== SEPTIN8, Septin in Gallus gallus ==

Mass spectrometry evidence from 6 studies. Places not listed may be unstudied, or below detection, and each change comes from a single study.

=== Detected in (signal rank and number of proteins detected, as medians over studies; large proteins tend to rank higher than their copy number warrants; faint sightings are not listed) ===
- DT40 cells | #1700 of 4100 (1 study)
- chondrogenic micromass culture | #2600 of 5900 (1 study)
- bursa of Fabricius (Gallus gallus with Reticuloendotheliosis virus) | #2600 of 5600 (1 study)
- liver | #2800 of 5300 (1 study)
- midbrain | #3100 of 5800 (1 study)
- brain | #3300 of 6300 (1 study)

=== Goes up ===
- chondrogenic micromass cultures from chicken embryonic limb bud chondroprogenitor cells; day 15 vs day 1 of chondrogenic culture: 1.9-fold (n=3)